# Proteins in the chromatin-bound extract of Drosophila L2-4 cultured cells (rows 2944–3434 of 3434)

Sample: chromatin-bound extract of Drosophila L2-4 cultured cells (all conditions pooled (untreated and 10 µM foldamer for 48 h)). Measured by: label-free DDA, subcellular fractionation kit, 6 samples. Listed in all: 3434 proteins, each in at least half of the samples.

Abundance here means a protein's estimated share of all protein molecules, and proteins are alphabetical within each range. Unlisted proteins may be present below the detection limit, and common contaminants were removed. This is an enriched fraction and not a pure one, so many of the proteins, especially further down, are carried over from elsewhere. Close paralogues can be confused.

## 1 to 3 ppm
gene	protein
A4UZI0	Kinesin heavy chain 73, isoform C
abo	Abnormal oocyte
Acbp8	LD35087p
Adck1	AarF domain-containing kinase 1
AlaRS-m	Alanine--tRNA ligase, mitochondrial
Alg3	Dolichyl-P-Man:Man5GlcNAc2-PP-dolichol alpha-1,3-mannosyltransferase Alg3
Alg9	Alpha-1,2-mannosyltransferase Alg9
alpha-Man-Ib	alpha-1,2-Mannosidase
AMPKalpha	AMP-activated protein kinase alpha subunit, isoform A
anon-WO0140519.201	LD40944p
anon-WO0140519.52	LD28380p
APC4	Anaphase-promoting complex subunit 4
armi	Probable RNA helicase armi
asl	Asterless
Atac3	Ada2a-containing complex component 3, isoform B
Atg7	Ubiquitin-like modifier-activating enzyme ATG7
aub	Protein aubergine
B4	B4, isoform A
BcDNA:RE40923	RE40923p
BEST:GH22856	Glycogen debrancher
betaG	IP10750p
betaggt-I	Geranylgeranyl transferase type I subunit beta
Blm	RecQ-like DNA helicase Blm
brat	Protein brain tumor
Brd8	Bromodomain containing 8
Brms1	BRMS1 transcriptional repressor
brn	Beta-1,3-galactosyltransferase brn
Bruce	BIR repeat containing ubiquitin-conjugating enzyme, isoform C
brwl	Brickwall, isoform A
btz	Protein CASC3
c11.1	C11.1, isoform A
cact	NF-kappa-B inhibitor cactus
Caf1-105	Chromatin assembly factor 1, p105 subunit
car	Vacuolar protein sorting-associated protein 33A
Cdc23	Cell division cycle 23, isoform A
Cdep	Moesin/ezrin/radixin homolog 1
Cdk8	Cyclin-dependent kinase 8
CG10057	LD36051p
CG10162	Tr-type G domain-containing protein
cg10466	RNA-binding motif protein, X-linked 2
CG11134	Probable methylthioribulose-1-phosphate dehydratase
CG11572	Uncharacterized protein, isoform B
CG12263-RA	GPI ethanolamine phosphate transferase 3
CG13372	LD21943p
CG13588	RNase NYN domain-containing protein
CG13638	E3 ubiquitin-protein transferase MAEA
CG14184-RB	Late endosomal/lysosomal adaptor and MAPK and MTOR activator 1
CG1622-RA	Pre-mRNA-splicing factor 38
CG18479	protein-tyrosine-phosphatase
CG30022;CG30023	Persulfide dioxygenase ETHE1, mitochondrial
CG3038-RB	Hexosyltransferase
CG3634	Protein ST7 homolog
CG4751	MPN domain-containing protein CG4751
CG5004-RA	Uncharacterized protein, isoform B
CG5568	Uncharacterized protein, isoform C
CG6136	Copper homeostasis protein cutC homolog
CG7065	Uncharacterized protein CG7065
CG8399	Putative ferric-chelate reductase 1 homolog
CG9004	Nucleolar MIF4G domain-containing protein 1 homolog
cg9346	U2 snRNP-associated SURP motif-containing protein
CG9545	Uncharacterized protein, isoform B
CG9630	Probable ATP-dependent RNA helicase DDX55 homolog
CG9890	Zinc finger protein 277
chico	Insulin receptor substrate 1
Chrac-16	Chromatin accessibility complex 16kD protein
Claspin	Claspin
ClC-b	Chloride channel protein
ClC-c	Chloride channel protein
clt	Cricklet
Cnot4	CCR4-NOT transcription complex subunit 4, isoform L
Cog3	Conserved oligomeric Golgi complex subunit 3
Cog6	Conserved oligomeric Golgi complex subunit 6
Cog7	Conserved oligomeric Golgi complex subunit 7
Coq5	2-methoxy-6-polyprenyl-1,4-benzoquinol methylase, mitochondrial
cos	Kinesin-like protein costa
Cpsf160	Cleavage and polyadenylation specificity factor subunit 1
Cpsf73	Cleavage and polyadenylation specificity factor 73
Crag	DENN domain-containing protein Crag
CSN8	COP9 signalosome complex subunit 8
ct	Homeobox protein cut
CT18477	GH08155p
CT19169	GH09241p
Ctl1	Choline transporter-like 1
cue	Protein cueball
Cul5	Cullin 5
Cyp12d1-d/Cyp12d1-p	Probable cytochrome P450 12d1 distal, mitochondrial
Cyp9c1	Cytochrome P450 9c1
D19A	D19A
dare	NADPH:adrenodoxin oxidoreductase, mitochondrial
defl	Integrator complex subunit 7
Dgp-1	Dgp-1, isoform A
dgt5	Augmin complex subunit dgt5
Dhc1	Uncharacterized protein, isoform E
Dhdds	Alkyl transferase
DIP2	Disco-interacting protein 2
dl	Embryonic polarity protein dorsal
Dmel\CG10194	GH04973p
Dmel\CG10195	RE56218p
Dmel\CG11396	RE19263p
Dmel\CG11474	Sugar phosphate phosphatase
Dmel\CG11839	ZNF380 coiled-coil domain-containing protein
Dmel\CG11929	Uncharacterized protein, isoform B
Dmel\CG12121	RE59932p
Dmel\CG12499	Nucleolar pre-ribosomal-associated protein 1
Dmel\CG12576	RE18169p
Dmel\CG1265	Solute carrier family 66 member 3
Dmel\CG13667	NADPH-dependent diflavin oxidoreductase 1
Dmel\CG14883	FI21838p1
Dmel\CG14971	FI19868p1
Dmel\CG15141	LD24839p
Dmel\CG15439	LD43150p
Dmel\CG15814	FI05221p
Dmel\CG17168	RE68879p
Dmel\CG1965	LD29489p
Dmel\CG2059	sn-1-specific diacylglycerol lipase ABHD11
Dmel\CG2247	LD23158p
Dmel\CG2926	PHD and RING finger domain-containing protein 1
Dmel\CG3008	Serine/threonine-protein kinase RIO3
Dmel\CG31637	LD35051p
Dmel\CG31937	IP05441p
Dmel\CG3198	RH42690p
Dmel\CG32109	RE60105p
Dmel\CG32176	Uncharacterized protein
Dmel\CG34195	Methyltransferase-like protein
Dmel\CG3744	Uncharacterized protein, isoform E
Dmel\CG4004	FI04012p
Dmel\CG4036	Uncharacterized protein, isoform A
Dmel\CG4554	DRIM domain-containing protein
Dmel\CG4610	Protein MTO1 homolog, mitochondrial
Dmel\CG5323	GEO08987p1
Dmel\CG5664	RE31086p
Dmel\CG5877	Uncharacterized protein, isoform A
Dmel\CG6293	LD30822p
Dmel\CG6769	LD10434p
Dmel\CG7133	DnaJ homolog subfamily B member 9
Dmel\CG7289	LD12115p
Dmel\CG8001	GH28796p
Dmel\CG8468	SD10469p
Dmel\CG8569	LD16826p
Dmel\CG8929	Uncharacterized protein, isoform C
Dme_CG7627	FI20146p1
dmGlut	Dietary and metabolic glutamate transporter
Dredd	Caspase-8
Edem1	alpha-1,2-Mannosidase
Edem2	alpha-1,2-Mannosidase
EDTP	BcDNA.LD23181
EG:152A3.3	Uncharacterized protein, isoform B
egg	Histone-lysine N-methyltransferase eggless
Ehbp1	Eps15 homology domain containing protein-binding protein 1, isoform G
Elp2	Elongator complex protein 2
enok	Histone acetyltransferase
esc	Polycomb protein esc
Ets97D	DNA-binding protein Ets97D
Fcp1	RNA polymerase II subunit A C-terminal domain phosphatase
Fitm2	Acyl-coenzyme A diphosphatase FITM2
fliI	Protein flightless-1
fs(1)Yb	Female sterile (1) Yb
FucTB	Alpha-(1,3)-fucosyltransferase B
G9a	G9a, isoform A
Galk	GH11113p
GAPcenA	GTPase activating protein and centrosome-associated, isoform A
garz	Gartenzwerg, isoform B
GATAd	FI19405p1
GCC88	GRIP and coiled-coil domain containing 88 kDa
GILT1	GILT-like protein 1
Girdin	Girdin, isoform B
Git	ARF GTPase-activating protein Git
Glg1	Golgi complex-localized glycoprotein 1, isoform A
Gmap	Golgi microtubule-associated protein, isoform D
Golgin84	Golgin-84
Graf	Rho GTPase-activating protein Graf
Grip91	Gamma-tubulin complex component 3
Gs1	Glutamine synthetase 1, mitochondrial
GstO1	Glutathione S transferase O1
Hakai	E3 ubiquitin-protein ligase Hakai
heix	UbiA prenyltransferase domain-containing protein 1 homolog
Hil	Hillarin
Hlc	RNA helicase
Hmt-1	ABC-type heme transporter ABCB6
Hnf4	Transcription factor HNF-4 homolog
Hsp27	Heat shock protein 27
Hydr1	Alpha/beta hydrolase 1, isoform B
Idgf3	Chitinase-like protein Idgf3
Ids	Iduronate 2-sulfatase
IKKbeta	Inhibitor of nuclear factor kappa-B kinase subunit beta
IntS3	Integrator complex subunit 3
IntS6	Integrator complex subunit 6
JMJD6	Bifunctional arginine demethylase and lysyl-hydroxylase JMJD6
jnj	Java no jive
Kdm5	Lysine-specific demethylase 5
ken	Transcription factor Ken
key	NF-kappa-B essential modulator
Klp3A	EG:BACR25B3.9 protein
krimp	Tudor domain-containing protein krimp
KrT95D	Krueppel target at 95D, isoform A
Ku80	ATP-dependent DNA helicase II subunit 2
kuz	ADAM10 endopeptidase
l(3)02640	Hydroxymethylbilane synthase
l(3)05822	LD44138p
l(3)76BDm	FI18195p1
Lac	Lachesin
lat	Origin recognition complex subunit 3
Lhr	LD09786p
Liprin-alpha	LD33094p
Liprin-beta	AT31531p
Lk6	Lk6 kinase, isoform B
LPCAT	Lysophosphatidylcholine acyltransferase
Lrch	Leucine-rich repeat and calponin homology domain-containing protein
LTV1	Protein LTV1 homolog
Mal-B2	Alpha-glucosidase
Marf	Transmembrane GTPase Marf
mars	Guanylate kinase-associated protein mars
MED1	Mediator of RNA polymerase II transcription subunit 1
MED15	Mediator of RNA polymerase II transcription subunit 15
MED18	Mediator of RNA polymerase II transcription subunit 18
MED4	Mediator of RNA polymerase II transcription subunit 4
MED7	Mediator of RNA polymerase II transcription subunit 7
mEFTu2	Elongation factor Tu, mitochondrial
Mekk1	Mekk1, isoform D
MESR6	LD22716p
Mettl2	tRNA N(3)-methylcytidine methyltransferase Mettl2
mgl	Megalin, isoform A
mib2	RING-type E3 ubiquitin transferase
mindy3	Ubiquitin carboxyl-terminal hydrolase MINDY-3 homolog
mldr	Mitochondrial ribonuclease P catalytic subunit
Mondo	FI20159p1
mop	Myopic
mrn	General transcription factor IIH subunit 4
mRpL32	Large ribosomal subunit protein bL32m
mRpL4	Large ribosomal subunit protein uL4m
mrva	Lysosomal dipeptide transporter MFSD1
msl-3	Protein male-specific lethal-3
Mt2	Methyltransferase 2, isoform C
mtd	Mustard, isoform V
mtgo	LD30602p
Mulk	Acylglycerol kinase, mitochondrial
mus201	FI23547p1
Myb	Myb protein
nbs	Nibrin
Ncc69	Sodium chloride cotransporter 69, isoform E
ND-51	NADH dehydrogenase [ubiquinone] flavoprotein 1, mitochondrial
NdufAF4	NADH dehydrogenase [ubiquinone] 1 alpha subcomplex assembly factor 4
nej	Histone acetyltransferase
NELF-B	Negative elongation factor B
nero	Deoxyhypusine hydroxylase
Nipped-A	Transcription-associated protein 1
NitFhit	Nitrilase and fragile histidine triad fusion protein NitFhit
Npc1a	Niemann-Pick type C-1a, isoform E
Orc5	Origin recognition complex subunit 5
osi	Electron transfer flavoprotein regulatory factor 1 homolog
oys	Lysophospholipid acyltransferase 6
p120ctn	Adherens junction protein p120
pan	Protein pangolin, isoforms A/H/I/S
Panx	Protein panoramix
Pc	Polycomb group protein Pc
Pex19	Peroxin-19
Pfrx	6-phosphofructo-2-kinase, isoform A
PGAP5	Metallophosphoesterase 1 homolog
ph-p	Polyhomeotic-proximal chromatin protein
Pi3K21B	Pi3K21B, isoform B
PlexB	Plexin-B
PMP34	Peroxisomal membrane protein 34, isoform A
pn	EG:152A3.5 protein (Fbgn0003116
Pngl	Peptide-N(4)-(N-acetyl-beta-glucosaminyl)asparagine amidase
Pop1	FI18256p1
pps	Protein partner of snf, isoform A
Pss	Phosphatidylserine synthase
Ptp69D	Tyrosine-protein phosphatase 69D
ptr	EG:BACH48C10.5 protein
put	Serine/threonine-protein kinase receptor
Q9VA71	FI19924p1
r2d2	LD06392p
Rabex-5	Rabaptin-5-associated exchange factor for Rab5
Rcd1	Reduction in Cnn dots 1, isoform C
rdog	LD17001p
Regnase-1	LD08718p
Reps	RALBP1 associated Eps domain containing, isoform B
ric8a	Chaperone Ric-8
RIOK2	Non-specific serine/threonine protein kinase
RN-tre	Related to the N terminus of tre oncogene, isoform B
rswl	Mitochondrial ribonuclease P protein 1 homolog
Sara	Zinc finger FYVE domain-containing protein
Sbf	SET domain binding factor, isoform B
Sec3	Exocyst complex component 1
Sec71	LD29171p
Sec8	Exocyst complex component 4
Sema1b	MIP07328p
Sema2a	Semaphorin-2A
Sep5	Septin
Setx	Uncharacterized protein, isoform B
Sfmbt	Polycomb protein Sfmbt
Sfxn2	Sideroflexin-2
Sgsh	N-sulfoglucosamine sulfohydrolase
shu	Inactive peptidyl-prolyl cis-trans isomerase shutdown
sip3	E3 ubiquitin-protein ligase HRD1
Sirt2	NAD-dependent protein deacetylase Sirt2
Sirt4	NAD-dependent protein deacylase Sirt4
SKI3	LP07472p
SLC46	Probable peptidoglycan muropeptide transporter SLC46
slmb	LD08669p
SNF4Agamma	LD22662p
Snup	Snurportin-1
Snx21	Sorting nexin 21, isoform B
sowah	LD31582p
Spc105R	Spc105-related, isoform A
spg	Sponge, isoform D
spin	Protein spinster
spn-E	Probable ATP-dependent RNA helicase spindle-E
Srrm1	Serine/arginine repetitive matrix protein 1
ssp	LD31163p
Sting	Stimulator of interferon genes protein homolog
su(sable)	Protein suppressor of sable
Su(z)12	Polycomb protein Su(z)12
sub	Kinesin-like protein subito
Svil	Supervillin, isoform AE
Syx18	Syntaxin-18
TAF1C-like	LD41005p
Taf2	Transcription initiation factor TFIID subunit 2
Taf5	Transcription initiation factor TFIID subunit 5
Tango5	FI17817p1
temp	LD45906p
TfIIA-L	Transcription initiation factor IIA subunit 1
TfIIEalpha	Transcription initiation factor IIE subunit alpha
tgo	Aryl hydrocarbon receptor nuclear translocator homolog
Tmem131	Transmembrane protein 131 homolog
Treh	Trehalase
Tret1	Trehalose transporter 1
Tsc1	LD23779p
tst	LD23303p
Tti1	Uncharacterized protein
Ubc7	Ubiquitin-conjugating enzyme E2 G2
Ube4A	Ubiquitin conjugation factor E4 A
Ufsp1	Probable Ufm1-specific protease 1
Ugt316A1	LD38128p
Unc-76	LD08195p
uri	Unconventional prefoldin RPB5 interactor-like protein
Usp16-45	Ubiquitin carboxyl-terminal hydrolase 16/45
Usp47	Ubiquitin carboxyl-terminal hydrolase 47
Utx	Utx histone demethylase, isoform E
vap	GH13542p
vir	Protein virilizer
Vps13B	Vacuolar protein sorting 13B, isoform A
Vps39	Vacuolar protein sorting-associated protein 39 homolog
wapl	Protein wings apart-like
wdp	Protein windpipe
Wdr33	LD24014p
whd	Carnitine O-palmitoyltransferase
Xpc	DNA repair protein complementing XP-C cells homolog
YL-1	Vacuolar protein sorting-associated protein 72 homolog
Ziz	Zizimin, isoform I
Zmynd8	MYND-type zinc finger-containing chromatin reader Zmynd8
ZnT49B	Solute carrier family 30 member 9
Zw10	Centromere/kinetochore protein zw10

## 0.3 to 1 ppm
gene	protein name
Acox3	Acyl-coenzyme A oxidase
Acsf2	Medium-chain acyl-CoA ligase ACSF2, mitochondrial
anon-66Db	Uncharacterized protein, isoform C
Apc2	Adenomatous polyposis coli 2, isoform B
Atg2	Autophagy-related 2, isoform A
aux	Auxilin, isoform C
Bap170	Brahma associated protein 170kD
BoYb	Putative ATP-dependent RNA helicase BoYb
c12.2	C12.2, isoform A
Ccdc6	LD23434p
Cdc16	Cell division cycle 16
CenB1A	Centaurin beta 1A
Cftr	CF transmembrane conductance regulator, isoform A
CG1295	Uncharacterized protein, isoform C
CG1657	Receptor-mediated endocytosis protein 6 homolog
CG30279	GH11358p
CG30493;CG30496;l(2)08492	RE73310p
CG31035	WD repeat-containing protein 44
CG3149	Man(5)GlcNAc(2)-PP-dolichol translocation protein RFT1
CG5253	LD12377p
CG7766	Probable phosphorylase b kinase regulatory subunit alpha
cg7879	FI22004p1
CG9213	CWF19-like protein 2 homolog
CG9216	GH03748p2
Chd1	Chromodomain-helicase-DNA-binding protein 1
CHES-1-like	Checkpoint suppressor 1-like, isoform C
CHKov2	CHK domain ov2
cmet	CENP-meta, isoform F
cmtr2	Cap-specific mRNA (nucleoside-2'-O-)-methyltransferase 2
d4	D4, isoform C
Dmel\CG10914	RE23670p
Dmel\CG10927	LD07624p
Dmel\CG11436	LD19190p
Dmel\CG11970	BcDNA.LD23876
Dmel\CG13390	Mitochondrial ribosome-associated GTPase 2
Dmel\CG1407	Palmitoyltransferase
Dmel\CG14200	Uncharacterized protein, isoform C
Dmel\CG1575	LD45266p
Dmel\CG1951	LD39455p
Dmel\CG2186	Uncharacterized protein, isoform A
Dmel\CG31223	HIT-type domain-containing protein
Dmel\CG5742	LD29875p
Dmel\CG5961	F-box only protein 9
Dmel\CG6454	Uncharacterized protein, isoform D
Dmel\CG6695	Uncharacterized protein, isoform B
Dmel\CG6700	Uncharacterized protein, isoform A
Dmel\CG7011	Endoplasmic reticulum-Golgi intermediate compartment protein 3
Dmel\CG7139	Smr domain-containing protein
Dmel\CG7518	Uncharacterized protein, isoform G
Dmel\CG7600	Protein FAM91A1
Dmel\CG7806	LD42916p
Dmel\CG7974	GM02612p
Dmel\CG9123	FI12409p
Dmel\CG9784	SD21513p
drosha	Drosha
Dus1	tRNA-dihydrouridine(16/17) synthase [NAD(P)(+)]-like
Dys	Dystrophin, isoforms A/C/F/G/H
ear	ENL/AF9-related, isoform A
eIF4G2	Eukaryotic translation initiation factor 4G2, isoform A
Elmod	LD01482p
EMSY	BRCA2-interacting transcriptional repressor EMSY
Golgin104	Golgin 104
Gprk1	G protein-coupled receptor kinase 1
Grip71	Grip71
gry	Trafficking protein particle complex subunit 11
gwl	Microtubule-associated serine/threonine-protein kinase-like
hang	Zinc finger protein hangover
Hel89B	Helicase 89B, isoform B
Helz	Helicase with zinc finger, isoform B
HUWE1	HECT-type E3 ubiquitin transferase
Inr-a	Pcf11 cleavage and polyadenylation factor subunit, isoform E
IntS1	Integrator complex subunit 1
Irk1	Inwardly rectifying potassium channel 1, isoform C
kibra	Protein kibra
Klp67A	Kinesin-like protein at 67A, isoform A
l(2)k01209	Uridine kinase
l(2)k14710	Tetratricopeptide repeat domain 7, isoform B
l(3)mbt	LD05287p
MESR4	Misexpression suppressor of ras 4, isoform D
mew	Integrin alpha-PS1
Miro	Mitochondrial Rho GTPase
mRRF2	Ribosome-releasing factor 2, mitochondrial
msl-1	Protein male-specific lethal-1
mtm	Phosphatidylinositol-3,5-bisphosphate 3-phosphatase
mTor	Serine/threonine-protein kinase mTor
mtTFB1	Dimethyladenosine transferase 1, mitochondrial
obe	Obelus
Pdpr	FI22513p1
pea	ATP-dependent RNA helicase DHX8
pes	Protein peste
Pez	Pez, isoform A
PI4KIIIalpha	1-phosphatidylinositol 4-kinase
Piezo	Piezo-type mechanosensitive ion channel component
pita	Zinc finger protein pita
Pkd2	MIP30126p
pum	Maternal protein pumilio
Ranbp16	Ran-binding protein 16
Ranbp21	LD26789p
RecQ5	DNA helicase
ref(2)P	Protein ref(2)P
Rel	Nuclear factor NF-kappa-B p110 subunit
RhoGAP19D	Rho GTPase activating protein at 19D, isoform B
rod	Rough deal
Rtel1	Regulator of telomere elongation helicase 1 homolog
Rtn4ip1	NAD(P)H oxidoreductase RTN4IP1, mitochondrial
rudhira	Rudhira, isoform C
S6kII	Non-specific serine/threonine protein kinase
Set1	Histone-lysine N-methyltransferase SETD1
Slu7	Pre-mRNA-splicing factor Slu7
Smr	Smrter, isoform D
Su(var)3-7	Protein suppressor of variegation 3-7
Sulf1	Extracellular sulfatase SULF-1 homolog
tou	Toutatis, isoform A
Ttc1	Tetratricopeptide repeat protein 1
TTLL4A	Tubulin tyrosine ligase-like 4A, isoform K
tud	Protein tudor
Ubr1	E3 ubiquitin-protein ligase UBR1
Ufd4	E3 ubiquitin-protein ligase Ufd4
Ufsp2	Probable Ufm1-specific protease 2
unc-5	Netrin receptor unc-5
Upf2	RE04053p
Usp20-33	Ubiquitin carboxyl-terminal hydrolase
wde	BcDNA.LD26050
yem	yemanuclein
Zcchc7	Zinc finger CCHC-type containing 7

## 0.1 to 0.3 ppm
symbol	protein
Abcd1	ATP-binding cassette sub-family D member 1
Brat1	Integrator complex assembly factor Brat1
cnk	Connector enhancer of KSR protein CNK
Epg5	Ectopic P granules protein 5 homolog
LRP1	LDL receptor protein 1, isoform G
Orc1	Origin recognition complex subunit 1
Pepck1	Phosphoenolpyruvate carboxykinase [GTP]
Rint1	RINT1-like protein
sls	Titin
sov	Small ovary, isoform A
spdi	FI18193p1

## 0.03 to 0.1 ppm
gene	name
Cog4	Conserved oligomeric Golgi complex subunit 4
Mhcl	Myosin heavy chain-like, isoform F